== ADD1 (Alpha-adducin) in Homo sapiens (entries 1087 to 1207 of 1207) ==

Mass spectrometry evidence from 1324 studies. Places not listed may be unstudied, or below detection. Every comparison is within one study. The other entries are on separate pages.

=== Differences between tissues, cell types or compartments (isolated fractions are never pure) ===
density fraction 4 (endo-lysosomal-enriched EVs) vs fraction 1 (plasma membrane-enriched EVs) [extracellular vesicles isolated by density gradient from postmortem brain tissue of individuals with Alzheimer's disease]: 1.7x higher (n=8)
P1 subpopulation vs unfractionated bulk sEVs [Homo sapiens cardiac progenitor cells extracellular vesicles]: 2.3x higher (n=4)
nucleus vs cytosol, resting cells [Homo sapiens CD4+ T cells]: 3.7x higher (n=3)
isolated cerebral vessels vs bulk cortical tissue [cortical brain tissue of healthy adult humans]: 4.4x lower (n=4)
nucleus vs cytoplasm in mock-infected cells [Homo sapiens cultured cells]: 14x higher (n=4)
cultured fibroblasts vs cultured keratinocytes [Homo sapiens]: 2.2x higher (n=5)
supermeres vs extracellular vesicle pellet, 2D culture [conditioned medium of human DiFi colorectal cancer cells]: 7x higher (n=3)
embryonic stem cells vs foreskin fibroblasts [Homo sapiens]: 2.1x lower (n=3)
epithelium overlying fibroblastic foci vs IPF alveoli [laser-capture microdissected formalin-fixed lung tissue from humans]: 1.8x lower (n=11)
fibroblasts vs embryonic stem cells [Homo sapiens]: 1.6x lower (n=3)
immortalized HCMEC/D3 cells vs primary HBMVEC [Homo sapiens]: 2.2x lower (n=3)
HCT116 vs HCT15 cells, both with BSA vehicle [Homo sapiens]: 2x lower (n=6)
nuclear fraction vs cytoplasmic fraction [Homo sapiens HEK293F cells]: 2.3x higher (n=4)
microsomes vs cell lysate [human HEK293T cells expressing cleavable epitope-tagged REEP5]: 1.4x lower (n=3)
microsomes vs cell lysate [human HEK293T cells expressing cleavable epitope-tagged SEC61b]: 1.4x lower (n=3)
hepatic stellate cells vs hepatocytes [Homo sapiens]: 13x higher (n=3)
HT-29 cells vs iPSCs [Homo sapiens]: 1.6x lower (n=3)
Huh-7 Lunet hepatoma cells vs HEK293 cells [Homo sapiens]: 1.8x higher (n=4)
HUVECs vs iPSCs [Homo sapiens]: 2.3x lower (n=3)
hiPS cells vs HEK293 cells, both carrying inducible KRAB-dCas9 [Homo sapiens]: 3.6x higher (n=3)
KURAMOCHI vs OVSAHO cells [Homo sapiens]: 3x higher (n=6)
KURAMOCHI vs NIHOVCAR3 cells [Homo sapiens]: 1.9x higher (n=6)
liver sinusoidal endothelial cells vs hepatocytes [Homo sapiens]: 9.3x higher (n=3)
MCF-7 vs HEK293 cells [Homo sapiens]: 1.6x lower (n=3)
monocytes vs CD8+ T cells [Homo sapiens]: 2.2x lower (n=4)
hSYN1::dTomato+ neurons vs SOX2::EGFP+ progenitors at day 60 [Homo sapiens]: 1.4x higher (n=3)
hSYN1::dTomato+ neurons vs SOX2::EGFP+ progenitors at day 90 [Homo sapiens]: 1.4x higher (n=3)
hSYN1::dTomato+ neurons vs SOX2::EGFP+ progenitors at day 120 [Homo sapiens]: 1.3x higher (n=3)
islets vs exocrine tissue, non-pregnant [Homo sapiens]: 2x lower (n=6)
red blood cells vs dermal interstitial fluid [Homo sapiens]: quantified only in red blood cells (n=5)
RKO cells vs iPSCs [Homo sapiens]: 3.6x lower (n=3)
skull vs pelvis [Homo sapiens]: 1.9x higher (n=15)
spinal cord vs cerebral cortex [formalin-fixed paraffin-embedded mid-gestation human fetal brain tissue (14-16 gestational weeks)]: 1.7x higher (n=6)
extracellular vesicles vs whole cell lysate [Homo sapiens trophectoderm stem cells]: 3.8x higher (n=6)
visceral vs subcutaneous adipose tissue [Homo sapiens]: 1.8x higher (n=32)
whole adipose tissue vs stromal vascular fraction [Homo sapiens]: 2x lower (n=7)
purified myelin vs white matter homogenate [Homo sapiens white matter]: 2.4x lower (n=2)

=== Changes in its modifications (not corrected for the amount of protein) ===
S12 phosphorylation (P35611): CRP-XL (10 µg/ml, 5 min) vs resting [washed blood platelets from healthy adult volunteers]: 2.6x higher (n=5)
S12 phosphorylation (P35611): 10% serum (10 min) vs untreated [human BT-474 cells]: 1.8x higher (n=4)
S12 phosphorylation (P35611): 10% serum (10 min) vs untreated [human cardiac myocytes (HCM) in culture]: 3.8x higher (n=4)
S12 phosphorylation (P35611): 10% serum (10 min) vs untreated [human DLD-1 cells]: 2.8x higher (n=4)
S12 phosphorylation (P35611): 10% serum (10 min) vs untreated [human HaCaT cells]: 2.7x higher (n=4)
S12 phosphorylation (P35611): Salmonella infection (2 h) vs uninfected [human HCT116 cells]: 1.8x lower (n=3)
S12 phosphorylation (P35611): activation for 15 min vs unstimulated [human Jurkat T cells]: 2.9x higher (n=3)
S12 phosphorylation (P35611): activation for 6 h vs unstimulated [human Jurkat T cells]: 2.5x higher (n=3)
S12 phosphorylation (P35611): activation for 18 h vs unstimulated [human Jurkat T cells]: 2.9x higher (n=3)
S12 phosphorylation (P35611): FGF4 (1 h) vs untreated [human MCF-7 breast cancer cells]: 2.1x higher (n=3)
S12 phosphorylation (P35611): 10% serum (10 min) vs untreated [human MIA PaCa-2 cells]: 1.9x higher (n=4)
S12 phosphorylation (P35611): 10% serum (10 min) vs untreated [human ML-1 cells]: 2.4x higher (n=4)
S12 phosphorylation (P35611): cisplatin for 24 h vs untreated, V5-CT45 cells [human OVCAR5 ovarian cancer cells]: 2x lower (n=4)
S12 phosphorylation (P35611): vvDD-IL2 vaccinia virus infection vs mock [human PANC-1 pancreatic carcinoma cells]: 1.4x higher (n=4)
S12 phosphorylation (P35611): okadaic acid vs untreated [human retinal pigment epithelial cells]: 1.5x higher (n=3)
S12 phosphorylation (P35611): DYRK1B-SFB overexpression (doxycycline, 36 h) vs DYRK1B control line [human RPE1 epithelial cells]: 2.2x higher (n=2)
S12 phosphorylation (P35611): DYRK1A(WT)-SFB overexpression vs parental [human RPE-1 retinal pigment epithelial cells]: 1.7x higher (n=4)
S12 phosphorylation (P35611): kinase-dead DYRK1A(K188R)-SFB vs wild-type DYRK1A-SFB overexpression [human RPE-1 retinal pigment epithelial cells]: 1.6x lower (n=4)
S12 phosphorylation (P35611): SCF (8 min) vs untreated [human skin-derived mast cells cultured from skin]: 6.9x higher (n=3)
S12 phosphorylation (P35611): SCF (30 min) vs untreated [human skin-derived mast cells cultured from skin]: 8.1x higher (n=3)
S12 phosphorylation (P35611): SCF (8 min) vs untreated [human skin-derived mast cells cultured from foreskin tissue]: 6.9x higher (n=3)
S12 phosphorylation (P35611): SCF (30 min) vs untreated [human skin-derived mast cells cultured from foreskin tissue]: 8.1x higher (n=3)
S12 phosphorylation (P35611): LB-100 (4 µM, 12 h) vs untreated [human SW-480 colorectal adenocarcinoma cells]: 2x higher (n=4)
S12 phosphorylation (P35611): 10 µM L41 (72 h) vs untreated [human U251 glioblastoma cells]: 1.7x lower (n=4)
S12 phosphorylation (P35611): trametinib (1 µM, 2 h) vs DMSO [human WM239a melanoma cells stably expressing BRAF V600E]: 3x lower (n=4)
S135 phosphorylation (P35611): Prostetin (250 nM, 1 h) vs DMSO, both stimulated with bFGF [human D425 medulloblastoma cells]: 1.6x lower (n=3)
S353 phosphorylation (P35611): 4 days vs 0 min of differentiation [human pluripotent stem cells differentiating into cerebral organoids]: 1.5x higher (n=4)
S355 phosphorylation (P35611): CT45 siRNA vs control siRNA, untreated [human 59M ovarian cancer cells]: 1.7x higher (n=4)
S355 phosphorylation (P35611): SARS-CoV-2 infection (24 h) vs mock [human A549-ACE2 cells]: 2.2x higher (n=3)
S355 phosphorylation (P35611): 2 µM rosiglitazone vs solvent control [differentiated human SGBS adipocytes at day 12]: 2.1x lower (n=4)
S358 phosphorylation (P35611): advanced heart failure vs non-failing control [left ventricle myocardium of adult humans]: 1.6x higher (n=8)
S358 phosphorylation (P35611): monkeypox virus infection (24 h) vs mock [human foreskin fibroblast HFF-1 cells]: 2.1x higher (n=5)
S358 phosphorylation (P35611): overnight delay vs direct processing, both snap-frozen [mononuclear cells from acute myeloid leukemia patient blood, snap-frozen]: 3.8x higher (n=2)
S358 phosphorylation (P35611): long-term oestrogen deprivation (LTED) vs estradiol-supplemented wild type [human MCF7 breast cancer cells]: 5.4x lower (n=3)
S358 phosphorylation (P35611): cisplatin for 24 h vs untreated, V5-CT45 cells [human OVCAR5 ovarian cancer cells]: 1.9x lower (n=4)
S366 phosphorylation (P35611): 4 days vs 0 min of differentiation [human pluripotent stem cells differentiating into cerebral organoids]: 1.5x higher (n=4)
S427 phosphorylation (P35611): 2 µM rosiglitazone vs solvent control [differentiated human SGBS adipocytes at day 12]: 1.8x lower (n=4)
S431 phosphorylation (P35611): cisplatin for 24 h vs untreated, V5 control cells [human OVCAR5 ovarian cancer cells]: 3.5x higher (n=4)
S436 phosphorylation (P35611): brigatinib (2.5 µM, 24 h) vs untreated [human OVCAR-8 ovarian cancer cells]: 1.7x lower (n=3)
S436 phosphorylation (P35611): 2 µM rosiglitazone vs solvent control [differentiated human SGBS adipocytes at day 12]: 1.7x lower (n=4)
S436 phosphorylation (P35611): differentiated adipocytes (solvent) vs preadipocytes [differentiated human SGBS adipocytes at day 12 vs human SGBS preadipocytes]: 2.8x higher (n=4)
S464 phosphorylation (P35611): MRTX1257 (24 h) vs DMSO [human NCI-H358 lung cancer cells]: 1.5x higher (n=4)
S464 phosphorylation (P35611): MRTX1257 (24 h) vs DMSO [human SW837 colorectal cancer cells]: 1.3x higher (n=4)
S465 phosphorylation (P35611): MRTX1257 (24 h) vs DMSO [human NCI-H358 lung cancer cells]: 1.4x higher (n=4)
S465 phosphorylation (P35611): MRTX1257 (72 h) vs DMSO [human NCI-H358 lung cancer cells]: 1.5x higher (n=4)
S465 phosphorylation (P35611): 10% serum (10 min) vs untreated [human ML-1 cells]: 2.1x lower (n=4)
S465 phosphorylation (P35611): lapatinib (24 h) vs DMSO [human OE19 oesophageal adenocarcinoma cells]: 1.6x higher (n=3)
S465 phosphorylation (P35611): DYRK1A(WT)-SFB overexpression vs parental [human RPE-1 retinal pigment epithelial cells]: 1.4x higher (n=4)
S465 phosphorylation (P35611): 2 µM rosiglitazone vs solvent control [differentiated human SGBS adipocytes at day 12]: 4.7x lower (n=4)
S465 phosphorylation (P35611): differentiated adipocytes (solvent) vs preadipocytes [differentiated human SGBS adipocytes at day 12 vs human SGBS preadipocytes]: 10x higher (n=4)
S465 phosphorylation (P35611): LB-100 (4 µM, 12 h) vs untreated [human SW-480 colorectal adenocarcinoma cells]: 2.1x lower (n=4)
S532 phosphorylation (P35611): 10% serum (10 min) vs untreated [human cardiac myocytes (HCM) in culture]: 9.5x lower (n=4)
S532 phosphorylation (P35611): 10% serum (10 min) vs untreated [human ML-1 cells]: 4.7x lower (n=4)
S586 phosphorylation (P35611): SARS-CoV-2 infection (24 h) vs mock [human A549-ACE2 cells]: 3.2x lower (n=3)
S586 phosphorylation (P35611): 30 min anti-IgM stimulation vs unstimulated, both with DMSO solvent [human BL-2 Burkitt lymphoma cells]: 2.7x lower (n=2)
S586 phosphorylation (P35611): CRP-XL (10 µg/ml, 5 min) vs resting [washed blood platelets from healthy adult volunteers]: 1.7x lower (n=5)
S586 phosphorylation (P35611): MRTX1257 (72 h) vs DMSO [human NCI-H358 lung cancer cells]: 1.8x higher (n=4)
S586 phosphorylation (P35611): tamoxifen-resistant (TAMR) vs parental, both serum-starved and unstimulated [human MCF7 breast cancer cells]: 21x lower (n=3)
S586 phosphorylation (P35611): lapatinib (24 h) vs DMSO [human OE19 oesophageal adenocarcinoma cells]: 2.6x higher (n=3)
S586 phosphorylation (P35611): vvDD-IL2 vaccinia virus infection vs mock [human PANC-1 pancreatic carcinoma cells]: 1.7x lower (n=4)
S586 phosphorylation (P35611): USP7 inhibitor (2 h) vs untreated [human retinal pigment epithelial cells]: 1.8x higher (n=3)
S586 phosphorylation (P35611): USP7 inhibitor (4 h) vs untreated [human retinal pigment epithelial cells]: 5.3x higher (n=2)
S586 phosphorylation (P35611): okadaic acid vs untreated [human retinal pigment epithelial cells]: 1.9x lower (n=3)
S586 phosphorylation (P35611): DYRK1B-SFB overexpression (doxycycline, 36 h) vs DYRK1B control line [human RPE1 epithelial cells]: 1.7x higher (n=2)
S586 phosphorylation (P35611): SCF (8 min) vs untreated [human skin-derived mast cells cultured from skin]: 2.8x lower (n=3)
S586 phosphorylation (P35611): 4 days vs 0 min of differentiation [human pluripotent stem cells differentiating into cerebral organoids]: 1.3x higher (n=4)
S586 phosphorylation (P35611): 8 days vs 0 min of differentiation [human pluripotent stem cells differentiating into cerebral organoids]: 1.4x higher (n=4)
S586 phosphorylation (P35611): LB-100 (4 µM, 12 h) vs untreated [human SW-480 colorectal adenocarcinoma cells]: 2.3x lower (n=4)
S586 phosphorylation (P35611): 10 µM ALGERNON (72 h) vs untreated [human U251 glioblastoma cells]: 1.5x lower (n=4)
S586 phosphorylation (P35611): DYRK1A knockdown (doxycycline 72 h) vs same cells without doxycycline [human U251 glioblastoma cells carrying doxycycline-inducible shRNA]: 1.8x lower (n=4)
S600 phosphorylation (P35611): orthochromatic stage vs polychromatophilic stage [FACS-sorted erythroid cells from in vitro differentiation of human CD34+ hematopoietic stem and progenitor cells]: 1.9x higher (n=4)
S669 phosphorylation (P35611): 4 days vs 0 min of differentiation [human pluripotent stem cells differentiating into cerebral organoids]: 2.6x higher (n=4)
S669 phosphorylation (P35611): 8 days vs 0 min of differentiation [human pluripotent stem cells differentiating into cerebral organoids]: 2.2x higher (n=4)
T11 phosphorylation (P35611): 30 min anti-IgM stimulation vs unstimulated, both with DMSO solvent [human BL-2 Burkitt lymphoma cells]: 1.3x higher (n=2)
T11 phosphorylation (P35611): CRP-XL (10 µg/ml, 5 min) vs resting [washed blood platelets from healthy adult volunteers]: 2.3x higher (n=5)
T11 phosphorylation (P35611): 500 nM HSND80 (4 h) vs DMSO [human MDA-MB-231 breast cancer cells]: 3.1x lower (n=4)
T494 phosphorylation (P35611): 10% serum (10 min) vs untreated [human cardiac myocytes (HCM) in culture]: 3.3x lower (n=4)
T614 phosphorylation (P35611): 10% serum (10 min) vs untreated [human BT-474 cells]: 9.8x higher (n=4)
T614 phosphorylation (P35611): 10% serum (10 min) vs untreated [human DLD-1 cells]: 9.9x higher (n=4)
T614 phosphorylation (P35611): SCF (8 min) vs untreated [human skin-derived mast cells cultured from skin]: 4.2x higher (n=3)
T614 phosphorylation (P35611): SCF (30 min) vs untreated [human skin-derived mast cells cultured from skin]: 6x higher (n=3)
T614 phosphorylation (P35611): SCF (8 min) vs untreated [human skin-derived mast cells cultured from foreskin tissue]: 4.2x higher (n=3)
T614 phosphorylation (P35611): SCF (30 min) vs untreated [human skin-derived mast cells cultured from foreskin tissue]: 6.1x higher (n=3)
T724 phosphorylation (P35611): 30 min anti-IgM stimulation vs unstimulated, both with DMSO solvent [human BL-2 Burkitt lymphoma cells]: 1.5x lower (n=2)